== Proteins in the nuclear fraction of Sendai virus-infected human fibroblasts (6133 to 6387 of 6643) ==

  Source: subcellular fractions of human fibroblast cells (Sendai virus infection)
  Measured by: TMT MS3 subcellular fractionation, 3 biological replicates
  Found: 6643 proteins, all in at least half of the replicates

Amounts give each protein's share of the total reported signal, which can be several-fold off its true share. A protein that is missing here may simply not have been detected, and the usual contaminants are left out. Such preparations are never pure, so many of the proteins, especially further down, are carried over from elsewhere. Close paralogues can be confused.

Rank,Gene,Protein id,Protein name,Share (ppm),Detected in,Usual location
6133,RAB3D,O95716,Ras-related protein Rab-3D,13,3/3,cell membrane
6134,DPH2,Q9BQC3,2-(3-amino-3-carboxypropyl)histidine synthase subunit 2,12,3/3,
6135,WDFY2,Q96P53,WD repeat and FYVE domain-containing protein 2,12,3/3,endosome and early endosome
6136,MAPK9,P45984,Mitogen-activated protein kinase 9,12,3/3,cytoplasm and nucleus
6137,COA6,Q5JTJ3,Cytochrome c oxidase assembly factor 6 homolog,12,3/3,mitochondrion
6138,CCDC57,Q2TAC2,Coiled-coil domain-containing protein 57,12,3/3,cytoplasm and cytoskeleton
6139,PLPP1,O14494,Phospholipid phosphatase 1,12,3/3,cell membrane and apical cell membrane
6140,IFT88,Q13099,Intraflagellar transport protein 88 homolog,12,3/3,cytoplasm and cytoskeleton
6141,HDAC6,Q9UBN7,Protein deacetylase HDAC6,12,3/3,cytoplasm and cytoskeleton
6142,PRPS1L1,P21108,Ribose-phosphate pyrophosphokinase 3,12,3/3,
6143,PHKB,Q93100,Phosphorylase b kinase regulatory subunit beta,12,3/3,cell membrane
6144,SHB,Q15464,SH2 domain-containing adapter protein B,12,3/3,cytoplasm and cell membrane
6145,CXXC5,Q7LFL8,CXXC-type zinc finger protein 5,12,3/3,nucleus and cytoplasm
6146,UXT,Q9UBK9,Protein UXT,12,3/3,cytoplasm and nucleus
6147,POLI,Q9UNA4,DNA polymerase iota,12,3/3,nucleus
6148,BLOC1S4,Q9NUP1,Biogenesis of lysosome-related organelles complex 1 subunit 4,12,3/3,cytoplasm
6149,PPP2R2D,Q66LE6,Serine/threonine-protein phosphatase 2A 55 kDa regulatory subunit B delta isoform,12,3/3,cytoplasm
6150,OARD1,Q9Y530,ADP-ribose glycohydrolase OARD1,12,3/3,nucleus and nucleoplasm
6151,SLC39A7,Q92504,Zinc transporter SLC39A7,12,3/3,endoplasmic reticulum and Golgi
6152,TSSC4,Q9Y5U2,U5 small nuclear ribonucleoprotein TSSC4,12,3/3,nucleus and cytoplasm
6153,SPICE1,Q8N0Z3,Spindle and centriole-associated protein 1,12,3/3,cytoplasm and cytoskeleton
6154,STK11IP,Q8N1F8,Serine/threonine-protein kinase 11-interacting protein,12,2/3,cytoplasm
6155,CD82,P27701,CD82 antigen,12,2/3,cell membrane and cytoplasmic vesicle
6156,MKRN1,Q9UHC7,E3 ubiquitin-protein ligase makorin-1,12,3/3,
6157,MAP3K3,Q99759,Mitogen-activated protein kinase kinase kinase 3,12,3/3,
6158,KAT6A,Q92794,Histone acetyltransferase KAT6A,12,3/3,nucleus and nucleolus
6159,TXNDC11,Q6PKC3,Thioredoxin domain-containing protein 11,12,3/3,endoplasmic reticulum
6160,IER3IP1,Q9Y5U9,Immediate early response 3-interacting protein 1,12,3/3,endoplasmic reticulum
6161,PNMA2,Q9UL42,Paraneoplastic antigen Ma2,12,3/3,nucleus and nucleolus
6162,CFAP97,Q9P2B7,Cilia- and flagella-associated protein 97,12,3/3,
6163,SZRD1,Q7Z422,SUZ RNA-binding domain-containing,12,3/3,
6164,DHX32,Q7L7V1,Putative pre-mRNA-splicing factor ATP-dependent RNA helicase DHX32,12,3/3,nucleus and mitochondrion
6165,ATPAF2,Q8N5M1,ATP synthase mitochondrial F1 complex assembly factor 2,12,3/3,mitochondrion
6166,CSPP1,Q1MSJ5,Centrosome and spindle pole-associated protein 1,12,3/3,cytoplasm and cytoskeleton
6167,OGFRL1,Q5TC84,Opioid growth factor receptor-like protein 1,12,3/3,
6168,GSTT1,P30711,Glutathione S-transferase theta-1,12,3/3,cytoplasm
6169,SLC25A29,Q8N8R3,Mitochondrial basic amino acids transporter,12,3/3,mitochondrion
6170,PRMT7,Q9NVM4,Protein arginine N-methyltransferase 7,12,2/3,cytoplasm and cytosol
6171,GABARAPL1,Q9H0R8,Gamma-aminobutyric acid receptor-associated protein-like 1,12,3/3,cytoplasmic vesicle and autophagosome
6172,CCNY,Q8ND76,Cyclin-Y,12,3/3,cell membrane and nucleus
6173,TMED8,Q6PL24,Protein TMED8,12,3/3,
6174,GPBP1,Q86WP2,Vasculin,12,3/3,nucleus and cytoplasm
6175,UBL3,O95164,Ubiquitin-like protein 3,12,3/3,cell membrane
6176,FAM8A1,Q9UBU6,Protein FAM8A1,12,2/3,membrane
6177,ASB6,Q9NWX5,Ankyrin repeat and SOCS box protein 6,12,3/3,cytoplasm
6178,ATP8B2,P98198,Phospholipid-transporting ATPase ID,12,3/3,cell membrane and endoplasmic reticulum
6179,POLG,P54098,DNA polymerase subunit gamma-1,12,3/3,mitochondrion
6180,IPO13,O94829,Importin-13,12,3/3,cytoplasm and nucleus
6181,IFRD2,Q12894,Interferon-related developmental regulator 2,12,2/3,
6182,SCYL3,Q8IZE3,Protein-associating with the carboxyl-terminal domain of ezrin,12,3/3,cytoplasm and Golgi
6183,NHEJ1,Q9H9Q4,Non-homologous end-joining factor 1,12,3/3,nucleus and chromosome
6184,PGGT1B,P53609,Geranylgeranyl transferase type-1 subunit beta,12,3/3,
6185,GEN1,Q17RS7,Flap endonuclease GEN homolog 1,12,3/3,nucleus
6186,PTGES,O14684,Prostaglandin E synthase,12,2/3,membrane and cytoplasm
6187,PPTC7,Q8NI37,Protein phosphatase PTC7 homolog,12,3/3,mitochondrion
6188,RBX1,P62877,E3 ubiquitin-protein ligase RBX1,12,3/3,cytoplasm and nucleus
6189,RPP25L,Q8N5L8,Ribonuclease P protein subunit p25-like protein,12,3/3,nucleus
6190,DDHD2,O94830,Triacylglycerol hydrolase DDHD2,12,3/3,cytoplasm and cytosol
6191,SSX2IP,Q9Y2D8,Afadin- and alpha-actinin-binding protein,12,3/3,cell junction and adherens junction
6192,Mgu,P10746,Uroporphyrinogen-III synthase,12,3/3,cytoplasm and cytosol
6193,FERMT1,Q9BQL6,Fermitin family homolog 1,12,3/3,cytoplasm and cytoskeleton
6194,FBXO4,Q9UKT5,F-box only protein 4,12,3/3,cytoplasm
6195,VPS13D,Q5THJ4,Intermembrane lipid transfer protein VPS13D,12,3/3,
6196,DNAJC14,Q6Y2X3,DnaJ homolog subfamily C member 14,12,3/3,endoplasmic reticulum
6197,ISOC1,Q96CN7,Isochorismatase domain-containing protein 1,12,3/3,
6198,GMIP,Q9P107,GEM-interacting protein,11,3/3,
6199,P2RX4,Q99571,P2X purinoceptor 4,11,3/3,cell membrane and lysosome
6200,HAUS1,Q96CS2,HAUS augmin-like complex subunit 1,11,3/3,cytoplasm and cytoskeleton
6201,ZNHIT2,Q9UHR6,Zinc finger HIT domain-containing protein 2,11,3/3,
6202,FIG4,Q92562,Polyphosphoinositide phosphatase,11,3/3,endosome membrane
6203,TMEM200A,Q86VY9,Transmembrane protein 200A,11,3/3,membrane
6204,APBB1,O00213,Amyloid beta precursor protein binding family B member 1,11,3/3,cell membrane and cytoplasm
6205,SNAI2,O43623,Zinc finger protein SNAI2,11,2/3,nucleus and cytoplasm
6206,PTAR1,Q7Z6K3,Protein prenyltransferase alpha subunit repeat-containing protein 1,11,3/3,
6207,FBXL12,Q9NXK8,F-box/LRR-repeat protein 12,11,3/3,
6208,DYM,Q7RTS9,Dymeclin,11,3/3,cytoplasm and Golgi
6209,RIC8B,Q9NVN3,Chaperone Ric-8B,11,3/3,cytoplasm and cell cortex
6210,ALKBH6,Q3KRA9,Probable RNA/DNA demethylase ALKBH6,11,3/3,cytoplasm and nucleus
6211,ID1,P41134,DNA-binding protein inhibitor ID-1,11,3/3,cytoplasm and nucleus
6212,MOCOS,Q96EN8,Molybdenum cofactor sulfurase,11,3/3,
6213,LRRC1,Q9BTT6,Leucine-rich repeat-containing protein 1,11,2/3,cytoplasm and membrane
6214,TTC7B,Q86TV6,Tetratricopeptide repeat protein 7B,11,3/3,cytoplasm and cytosol
6215,ELOVL5,Q9NYP7,Very long chain fatty acid elongase 5,11,3/3,endoplasmic reticulum and cell projection
6216,DAD1,P61803,Dolichyl-diphosphooligosaccharide--protein glycosyltransferase subunit DAD1,11,3/3,endoplasmic reticulum
6217,ITGA8,P53708,Integrin alpha-8,11,2/3,membrane and cell membrane
6218,RPAP1,Q9BWH6,RNA polymerase II-associated protein 1,11,3/3,nucleus
6219,IRAK2,O43187,Interleukin-1 receptor-associated kinase-like 2,11,3/3,
6220,MEGF6,O75095,Multiple epidermal growth factor-like domains protein 6,11,3/3,secreted
6221,CCDC18,Q5T9S5,Coiled-coil domain-containing protein 18,11,2/3,cytoplasm and cytoskeleton
6222,SPPL2B,Q8TCT7,Signal peptide peptidase-like 2B,11,3/3,cell membrane and Golgi
6223,TRAPPC14,Q8WVR3,Trafficking protein particle complex subunit 14,11,3/3,cytoplasm and cytoskeleton
6224,PCBD1,P61457,Pterin-4-alpha-carbinolamine dehydratase,11,3/3,cytoplasm and nucleus
6225,MTO1,Q9Y2Z2,"5-taurinomethyluridine-[tRNA] synthase subunit MTO1, mitochondrial",11,3/3,mitochondrion
6226,KYAT1,Q16773,Kynurenine--oxoglutarate transaminase 1,11,3/3,cytoplasm and cytosol
6227,USP25,Q9UHP3,Ubiquitin carboxyl-terminal hydrolase 25,11,3/3,cytoplasm and nucleus
6228,KCTD21,Q4G0X4,BTB/POZ domain-containing protein KCTD21,11,3/3,
6229,PYCARD,Q9ULZ3,Apoptosis-associated speck-like protein containing a CARD,11,3/3,cytoplasm and inflammasome
6230,FEM1B,Q9UK73,Protein fem-1 homolog B,11,2/3,cytoplasm and nucleus
6231,CCHCR1,Q8TD31,Coiled-coil alpha-helical rod protein 1,11,3/3,cytoplasm and nucleus
6232,DENND5B,Q6ZUT9,DENN domain-containing protein 5B,11,3/3,membrane
6233,SIRT5,Q9NXA8,"NAD-dependent protein deacylase sirtuin-5, mitochondrial",11,3/3,mitochondrion and cytoplasm
6234,KIAA1143,Q96AT1,Uncharacterized protein KIAA1143,11,3/3,
6235,KLHDC2,Q9Y2U9,Kelch domain-containing protein 2,11,3/3,nucleus
6236,S100PBP,Q96BU1,S100P-binding protein,11,3/3,nucleus
6237,SRXN1,Q9BYN0,Sulfiredoxin-1,11,3/3,cytoplasm
6238,CRLF3,Q8IUI8,Cytokine receptor-like factor 3,11,3/3,cytoplasm
6239,PPP2R5A,Q15172,Serine/threonine-protein phosphatase 2A 56 kDa regulatory subunit alpha isoform,11,3/3,cytoplasm and nucleus
6240,JMY,Q8N9B5,Junction-mediating and -regulatory protein,11,3/3,nucleus and cytoplasmic vesicle
6241,KATNIP,O60303,Katanin-interacting protein,11,3/3,cytoplasm and cytoskeleton
6242,TRIM65,Q6PJ69,E3 ubiquitin-protein ligase TRIM65,11,3/3,cytoplasm
6243,SGIP1,Q9BQI5,SH3-containing GRB2-like protein 3-interacting protein 1,11,2/3,membrane and clathrin-coated pit
6244,MON1B,Q7L1V2,Vacuolar fusion protein MON1 homolog B,11,2/3,
6245,MELTF,P08582,Melanotransferrin,11,2/3,cell membrane
6246,TECPR1,Q7Z6L1,Tectonin beta-propeller repeat-containing protein 1,11,3/3,cytoplasmic vesicle and autophagosome membrane
6247,AP1S2,P56377,AP-1 complex subunit sigma-2,11,3/3,Golgi and cytoplasmic vesicle membrane
6248,GPBP1L1,Q9HC44,Vasculin-like protein 1,11,3/3,nucleus
6249,PIP4P1,Q86T03,"Type 1 phosphatidylinositol 4,5-bisphosphate 4-phosphatase",11,3/3,late endosome membrane and lysosome
6250,HDAC4,P56524,Histone deacetylase 4,11,3/3,nucleus and cytoplasm
6251,ANK3,Q12955,Ankyrin-3,11,3/3,cytoplasm and cytoskeleton
6252,SLC35F6,Q8N357,Solute carrier family 35 member F6,11,3/3,mitochondrion and lysosome
6253,RAB11FIP2,Q7L804,Rab11 family-interacting protein 2,11,3/3,cell projection and phagocytic cup
6254,GGA2,Q9UJY4,ADP-ribosylation factor-binding protein GGA2,11,3/3,Golgi and endosome membrane
6255,REL,Q04864,Proto-oncogene c-Rel,11,3/3,nucleus
6256,KEAP1,Q14145,Kelch-like ECH-associated protein 1,11,3/3,cytoplasm and nucleus
6257,SPAG7,O75391,Sperm-associated antigen 7,10,3/3,nucleus
6258,SLC19A1,P41440,Reduced folate transporter,10,3/3,cell membrane and apical cell membrane
6259,POMGNT2,Q8NAT1,"Protein O-linked-mannose beta-1,4-N-acetylglucosaminyltransferase 2",10,2/3,endoplasmic reticulum
6260,SLC43A3,Q8NBI5,Equilibrative nucleobase transporter 1,10,3/3,basolateral cell membrane
6261,ADCY6,O43306,Adenylate cyclase type 6,10,2/3,cell membrane and cell projection
6262,RPAP2,Q8IXW5,Putative RNA polymerase II subunit B1 CTD phosphatase RPAP2,10,3/3,cytoplasm and nucleus
6263,TBC1D7,Q9P0N9,TBC1 domain family member 7,10,2/3,lysosome and cytoplasmic vesicle
6264,CAB39L,Q9H9S4,Calcium-binding protein 39-like,10,3/3,
6265,ADAMTS4,O75173,A disintegrin and metalloproteinase with thrombospondin motifs 4,10,3/3,secreted and extracellular space
6266,ADAMTS2,O95450,A disintegrin and metalloproteinase with thrombospondin motifs 2,10,3/3,secreted and extracellular space
6267,PEX6,Q13608,Peroxisomal ATPase PEX6,10,3/3,cytoplasm and cytosol
6268,OPA3,Q9H6K4,Optic atrophy 3 protein,10,2/3,mitochondrion
6269,PCTP,Q9UKL6,Phosphatidylcholine transfer protein,10,3/3,cytoplasm
6270,HIVEP1,P15822,Zinc finger protein 40,10,3/3,nucleus and cytoplasm
6271,FAM133A,Q8N9E0,Protein FAM133A,10,3/3,
6272,SAPCD2,Q86UD0,Suppressor APC domain-containing protein 2,10,3/3,cytoplasm and nucleus
6273,RWDD4,Q6NW29,RWD domain-containing protein 4,10,3/3,
6274,APOE,P02649,Apolipoprotein E,10,3/3,secreted and extracellular space
6275,UNC119,Q13432,Protein unc-119 homolog A,10,3/3,cytoplasm and cytoskeleton
6276,SLC25A17,O43808,Peroxisomal membrane protein PMP34,10,2/3,cytoplasm and peroxisome
6277,ALKBH1,Q13686,Nucleic acid dioxygenase ALKBH1,10,3/3,nucleus and mitochondrion
6278,CCDC15,Q0P6D6,Coiled-coil domain-containing protein 15,10,3/3,cytoplasm and cytoskeleton
6279,BMAL1,O00327,Basic helix-loop-helix ARNT-like protein 1,10,2/3,nucleus and cytoplasm
6280,DOLPP1,Q86YN1,Dolichyldiphosphatase 1,10,3/3,endoplasmic reticulum
6281,C7orf25,Q9BPX7,UPF0415 protein C7orf25,10,3/3,
6282,BLOC1S2,Q6QNY1,Biogenesis of lysosome-related organelles complex 1 subunit 2,10,3/3,cytoplasm and cytoskeleton
6283,UBAC1,Q9BSL1,Ubiquitin-associated domain-containing protein 1,10,3/3,cytoplasm
6284,PPP1R35,Q8TAP8,Protein phosphatase 1 regulatory subunit 35,10,3/3,cytoplasm and cytoskeleton
6285,PTPRJ,Q12913,Receptor-type tyrosine-protein phosphatase eta,10,2/3,cell membrane and cell projection
6286,LENG9,Q96B70,Leukocyte receptor cluster member 9,10,3/3,
6287,CEP76,Q8TAP6,Centrosomal protein of 76 kDa,10,3/3,cytoplasm and cytoskeleton
6288,APBA2,Q99767,Amyloid-beta A4 precursor protein-binding family A member 2,9.9,3/3,
6289,TPD52L1,Q16890,Tumor protein D53,9.9,3/3,
6290,PSMB9,P28065,Proteasome subunit beta type-9,9.9,2/3,cytoplasm and nucleus
6291,WDR53,Q7Z5U6,WD repeat-containing protein 53,9.9,3/3,
6292,METTL5,Q9NRN9,rRNA N(6)-adenosine-methyltransferase METTL5,9.9,2/3,nucleus and presynapse
6293,NADSYN1,Q6IA69,Glutamine-dependent NAD(+) synthetase,9.8,3/3,
6294,PIAS2,O75928,E3 SUMO-protein ligase PIAS2,9.8,3/3,nucleus and pml body
6295,ZFAND5,O76080,AN1-type zinc finger protein 5,9.8,3/3,cytoplasm
6296,QPCTL,Q9NXS2,Glutaminyl-peptide cyclotransferase-like protein,9.8,3/3,Golgi
6297,GAB2,Q9UQC2,GRB2-associated-binding protein 2,9.8,3/3,cytoplasm and cell membrane
6298,CPNE7,Q9UBL6,Copine-7,9.7,3/3,cytoplasm and nucleus
6299,EFS,O43281,Embryonal Fyn-associated substrate,9.7,2/3,
6300,MTMR14,Q8NCE2,"Phosphatidylinositol-3,5-bisphosphate 3-phosphatase MTMR14",9.7,3/3,cytoplasm
6301,PFDN4,Q9NQP4,Prefoldin subunit 4,9.7,3/3,nucleus and cytoplasm
6302,SNX15,Q9NRS6,Sorting nexin-15,9.7,3/3,cytoplasm and membrane
6303,TBX5,Q99593,T-box transcription factor TBX5,9.7,2/3,nucleus and cytoplasm
6304,DMXL2,Q8TDJ6,DmX-like protein 2,9.7,3/3,cytoplasmic vesicle and secretory vesicle
6305,ESPL1,Q14674,Separin,9.7,3/3,cytoplasm and nucleus
6306,STK38L,Q9Y2H1,Serine/threonine-protein kinase 38-like,9.6,3/3,cytoplasm and cytoskeleton
6307,C15orf40,Q8WUR7,UPF0235 protein C15orf40,9.6,2/3,
6308,CKB,P12277,Creatine kinase B-type,9.6,3/3,cytoplasm and cytosol
6309,ARHGAP28,Q9P2N2,Rho GTPase-activating protein 28,9.6,3/3,
6310,GRIK2,Q13002,"Glutamate receptor ionotropic, kainate 2",9.6,3/3,cell membrane and postsynaptic cell membrane
6311,PLEKHJ1,Q9NW61,Pleckstrin homology domain-containing family J member 1,9.6,2/3,
6312,AHRR,A9YTQ3,Aryl hydrocarbon receptor repressor,9.5,2/3,cytoplasm and nucleus
6313,EVI2B,P34910,Protein EVI2B,9.5,2/3,membrane
6314,CHMP4C,Q96CF2,Charged multivesicular body protein 4c,9.5,3/3,cytoplasm and cytosol
6315,RPS6KB2,Q9UBS0,Ribosomal protein S6 kinase beta-2,9.5,3/3,cytoplasm and nucleus
6316,SLC7A6OS,Q96CW6,Probable RNA polymerase II nuclear localization protein SLC7A6OS,9.5,3/3,cytoplasm and nucleus
6317,DENND1A,Q8TEH3,DENN domain-containing protein 1A,9.5,2/3,cytoplasmic vesicle and clathrin-coated vesicle membrane
6318,FBXW8,Q8N3Y1,F-box/WD repeat-containing protein 8,9.5,3/3,cytoplasm and perinuclear region
6319,KIAA1549,Q9HCM3,UPF0606 protein KIAA1549,9.5,2/3,membrane and cell projection
6320,C6orf47,O95873,Uncharacterized protein C6orf47,9.4,3/3,
6321,KHNYN,O15037,Protein KHNYN,9.4,3/3,
6322,PHKG2,P15735,"Phosphorylase b kinase gamma catalytic chain, liver/testis isoform",9.4,3/3,
6323,HAUS2,Q9NVX0,HAUS augmin-like complex subunit 2,9.4,2/3,cytoplasm and cytoskeleton
6324,MZT1,Q08AG7,Mitotic-spindle organizing protein 1,9.4,3/3,cytoplasm and cytoskeleton
6325,OTOGL,Q3ZCN5,Otogelin-like protein,9.4,2/3,secreted
6326,TRMT13,Q9NUP7,tRNA:m(4)X modification enzyme TRM13 homolog,9.4,3/3,
6327,LTBR,P36941,Tumor necrosis factor receptor superfamily member 3,9.4,3/3,membrane
6328,DEPDC5,O75140,GATOR1 complex protein DEPDC5,9.4,3/3,lysosome and cytoplasm
6329,STIL,Q15468,SCL-interrupting locus protein,9.4,3/3,cytoplasm and cytosol
6330,CTH,P32929,Cystathionine gamma-lyase,9.4,3/3,cytoplasm
6331,R3HDM2,Q9Y2K5,R3H domain-containing protein 2,9.4,3/3,nucleus
6332,TMEM167B,Q9NRX6,Protein kish-B,9.4,2/3,Golgi
6333,PTPN21,Q16825,Tyrosine-protein phosphatase non-receptor type 21,9.4,3/3,cytoplasm and cytoskeleton
6334,EIF1AD,Q8N9N8,Probable RNA-binding protein EIF1AD,9.3,3/3,nucleus
6335,OSBP2,Q969R2,Oxysterol-binding protein 2,9.3,3/3,membrane and cytoplasmic vesicle
6336,TTC31,Q49AM3,Tetratricopeptide repeat protein 31,9.3,3/3,
6337,HECA,Q9UBI9,Headcase protein homolog,9.3,3/3,
6338,TEPSIN,Q96N21,AP-4 complex accessory subunit Tepsin,9.3,3/3,Golgi and cytoplasmic vesicle
6339,TNFAIP8,O95379,Tumor necrosis factor alpha-induced protein 8,9.3,3/3,cytoplasm
6340,LETM2,Q2VYF4,"LETM1 domain-containing protein LETM2, mitochondrial",9.3,3/3,mitochondrion
6341,SEMA3B,Q13214,Semaphorin-3B,9.3,2/3,secreted and endoplasmic reticulum
6342,AGFG2,O95081,Arf-GAP domain and FG repeat-containing protein 2,9.3,3/3,
6343,ENTPD7,Q9NQZ7,Ectonucleoside triphosphate diphosphohydrolase 7,9.2,3/3,cytoplasmic vesicle membrane
6344,ACYP2,P14621,Acylphosphatase-2,9.2,3/3,
6345,B3GNT9,Q6UX72,"UDP-GlcNAc:betaGal beta-1,3-N-acetylglucosaminyltransferase 9",9.2,2/3,Golgi
6346,PJA2,O43164,E3 ubiquitin-protein ligase Praja-2,9.2,3/3,cytoplasm and cell membrane
6347,MKNK1,Q9BUB5,MAP kinase-interacting serine/threonine-protein kinase 1,9.1,3/3,cytoplasm and nucleus
6348,ACAP3,Q96P50,"Arf-GAP with coiled-coil, ANK repeat and PH domain-containing protein 3",9.1,3/3,
6349,TRAPPC2L,Q9UL33,Trafficking protein particle complex subunit 2-like protein,9.1,3/3,cytoplasm and perinuclear region
6350,GTF2A2,P52657,Transcription initiation factor IIA subunit 2,9.1,3/3,nucleus
6351,PLXNA2,O75051,Plexin-A2,9.1,3/3,cell membrane
6352,USP54,Q70EL1,Ubiquitin carboxyl-terminal hydrolase 54,9.1,3/3,
6353,B3GALT6,Q96L58,"Beta-1,3-galactosyltransferase 6",9,3/3,Golgi
6354,RNF185,Q96GF1,E3 ubiquitin-protein ligase RNF185,9,3/3,mitochondrion and endoplasmic reticulum
6355,BBS7,Q8IWZ6,BBSome complex member BBS7,9,3/3,cell projection and cilium membrane
6356,ETNK1,Q9HBU6,Ethanolamine kinase 1,8.9,3/3,cytoplasm
6357,DENND6A,Q8IWF6,Protein DENND6A,8.9,3/3,recycling endosome and cytoplasm
6358,CDC6,Q99741,Cell division control protein 6 homolog,8.9,3/3,nucleus and cytoplasm
6359,NME6,O75414,Nucleoside diphosphate kinase 6,8.9,2/3,
6360,BLTP2,Q14667,Bridge-like lipid transfer protein family member 2,8.9,3/3,cell membrane and endoplasmic reticulum
6361,POU2F2,P09086,"POU domain, class 2, transcription factor 2",8.9,2/3,cytoplasm and nucleus
6362,PHLPP2,Q6ZVD8,PH domain leucine-rich repeat-containing protein phosphatase 2,8.8,3/3,cytoplasm and membrane
6363,RETREG3,Q86VR2,Reticulophagy regulator 3,8.8,3/3,endoplasmic reticulum
6364,NUDT19,A8MXV4,Acyl-coenzyme A diphosphatase NUDT19,8.8,2/3,peroxisome
6365,WIPI1,Q5MNZ9,WD repeat domain phosphoinositide-interacting protein 1,8.8,3/3,Golgi and endosome
6366,VPS26C,O14972,Vacuolar protein sorting-associated protein 26C,8.7,3/3,endosome
6367,KIZ,Q2M2Z5,Centrosomal protein kizuna,8.7,3/3,cytoplasm and cytoskeleton
6368,EVA1B,Q9NVM1,Protein eva-1 homolog B,8.7,3/3,membrane
6369,DCAF5,Q96JK2,DDB1- and CUL4-associated factor 5,8.7,3/3,
6370,SGSM3,Q96HU1,Small G protein signaling modulator 3,8.7,3/3,cytoplasm
6371,PPOX,P50336,Protoporphyrinogen oxidase,8.7,2/3,mitochondrion
6372,SELENOO,Q9BVL4,"Protein adenylyltransferase SelO, mitochondrial",8.7,3/3,mitochondrion
6373,PAN2,Q504Q3,PAN2-PAN3 deadenylation complex catalytic subunit PAN2,8.7,3/3,cytoplasm and p-body
6374,NUAK2,Q9H093,NUAK family SNF1-like kinase 2,8.6,2/3,
6375,KLF12,Q9Y4X4,Krueppel-like factor 12,8.6,3/3,nucleus
6376,ZNF428,Q96B54,Zinc finger protein 428,8.6,3/3,
6377,GID4,Q8IVV7,Glucose-induced degradation protein 4 homolog,8.6,3/3,
6378,PRIMPOL,Q96LW4,DNA-directed primase/polymerase protein,8.6,3/3,nucleus and mitochondrion
6379,MTFMT,Q96DP5,"Methionyl-tRNA formyltransferase, mitochondrial",8.6,3/3,mitochondrion
6380,SFT2D2,O95562,Vesicle transport protein SFT2B,8.6,3/3,membrane
6381,RRM2B,Q7LG56,Ribonucleoside-diphosphate reductase subunit M2 B,8.6,3/3,cytoplasm and nucleus
6382,BLOC1S6,Q9UL45,Biogenesis of lysosome-related organelles complex 1 subunit 6,8.5,3/3,cytoplasm and membrane
6383,NOL4L,Q96MY1,Nucleolar protein 4-like,8.5,2/3,
6384,PUSL1,Q8N0Z8,tRNA pseudouridine synthase-like 1,8.5,2/3,
6385,LYSMD2,Q8IV50,LysM and putative peptidoglycan-binding domain-containing protein 2,8.5,3/3,
6386,RAB7B,Q96AH8,Ras-related protein Rab-7b,8.5,3/3,late endosome and lysosome
6387,DPH1,Q9BZG8,2-(3-amino-3-carboxypropyl)histidine synthase subunit 1,8.5,3/3,nucleus and cytoplasm